## Arabidopsis thaliana Synaptotagmin-1 (SYT1)

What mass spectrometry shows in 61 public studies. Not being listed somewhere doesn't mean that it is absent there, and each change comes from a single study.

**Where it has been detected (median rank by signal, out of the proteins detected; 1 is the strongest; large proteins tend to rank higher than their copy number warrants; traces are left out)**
seed; rank 660 of 7800 (1 study)
leaf epidermis (Arabidopsis thaliana with Fusarium graminearum); rank 500 of 3600 (1 study)
root; rank 720 of 5700 (6 studies, 360 to 1400)
cell suspension culture; rank 770 of 4800 (1 study)
leaf trichomes; rank 370 of 940 (1 study)
whole plant; rank 890 of 4600 (5 studies, 530 to 4200)
leaf; rank 680 of 2600 (10 studies, middle half 460 to 1100)
leaf epidermis; rank 820 of 3700 (1 study)
shoot; rank 960 of 4400 (5 studies, 340 to 1700)
rosette; rank 900 of 3800 (3 studies, 560 to 1100)
dry seed; rank 920 of 2800 (1 study)
seedling; rank 1200 of 3900 (18 studies, middle half 820 to 1500)
cultured cells; rank 1100 of 3500 (3 studies, 930 to 2000)
seedling (Arabidopsis thaliana with Actinacidiphila bryophytorum); rank 1200 of 2400 (1 study)
mature pollen; rank 1500 of 3700 (1 study)
seedling (Arabidopsis thaliana with Actinacidiphila cocklensis); rank 1200 of 2400 (1 study)

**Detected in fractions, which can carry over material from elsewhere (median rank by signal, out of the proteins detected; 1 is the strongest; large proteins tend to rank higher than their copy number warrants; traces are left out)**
seed, monosomes; rank 300 of 6300 (1 study)
seed, polysomes; rank 280 of 5300 (1 study)
leaf, Golgi apparatus; rank 110 of 730 (1 study)
inflorescence, nuclei-enriched extract; rank 470 of 3200 (1 study)
chloroplasts; rank 530 of 3700 (1 study)
leaf, membranes; rank 510 of 2600 (1 study)
leaf nuclei, nuclear extract; rank 430 of 1600 (1 study)
root, plasma membrane; rank 780 of 4800 (1 study)

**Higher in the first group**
seeds of Arabidopsis thaliana accession Cvi-0 vs seeds of Arabidopsis thaliana accession Col-0 | Cvi-0 vs Col-0, imbibed seeds, monosomal fraction | 2.6× (n=3)
whole seedlings of Arabidopsis thaliana Col-0 grown 3 days in the dark | 72 h white light vs 0 h (etiolated) | 1.7× (n=3)
whole seedlings of Arabidopsis thaliana Col-0 grown 3 days in the dark | 96 h white light vs 0 h (etiolated) | 1.7× (n=3)

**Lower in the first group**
seeds of Arabidopsis thaliana accession Col-0 | imbibed (48 h) vs after-ripened seeds, monosomal fraction | 7.7× (n=3)
seeds of Arabidopsis thaliana accession Cvi-0 | imbibed (48 h) vs after-ripened seeds, monosomal fraction | 2.7× (n=3)
seedlings of Arabidopsis thaliana Col-0 | 150 mM NaCl for 2 days vs untreated, in Col-0 | 1.6× (n=3)
whole Arabidopsis thaliana plants | var1-1 mutant vs wild type, under cold stress at 12 °C | 1.8× (n=3)
Arabidopsis thaliana Col-0 plants | carbon starvation vs control with carbon | 2× (n=4)
Arabidopsis thaliana plants | nitrogen starvation vs control with nitrogen, in atg7 knockout | 1.5× (n=4)

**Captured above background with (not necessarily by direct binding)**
anti-GFP pull-downs from three-week-old Arabidopsis thaliana plants | SWP73B-YFP pull-down vs YFP-only control | 2.4× (n=6)
streptavidin pull-downs from biotin-treated rhm1-1 mutant seedlings expressing TurboID-YFP-LTI6b vs streptavidin pull-downs from biotin-treated rhm1-1 mutant seedlings without TurboID construct | TurboID-YFP-LTI6b pull-down vs untagged rhm1-1 background | 2.7× (n=3)
streptavidin pull-downs from 7-day-old Arabidopsis thaliana seedlings expressing TurboID-Venus-ROP6 vs streptavidin pull-downs from 7-day-old Arabidopsis thaliana seedlings expressing TurboID-YFP | TurboID-ROP6 pull-down vs TurboID-YFP alone, both mock-treated | 5× (n=3)
streptavidin pull-downs from 7-day-old Arabidopsis thaliana seedlings expressing TurboID-Venus-ROP6 vs streptavidin pull-downs from 7-day-old Arabidopsis thaliana seedlings expressing TurboID-YFP | TurboID-ROP6 pull-down vs TurboID-YFP alone, both IAA-treated | 3.4× (n=3)
miniTurbo proximity-labelling pull-downs from Arabidopsis thaliana seedlings | NRL5-miniTurbo pull-down vs promoter-only YFP-miniTurbo, both under low water potential | 2.4× (n=4)

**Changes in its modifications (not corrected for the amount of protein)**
K138 ubiquitination (K-ε-GG) (Q9SKR2): 10-day-old Arabidopsis thaliana seedlings | dexamethasone (10 µM, 6 h, VND7 induction) vs mock, in VND7-VP16-GR line | 1.6× lower (n=4)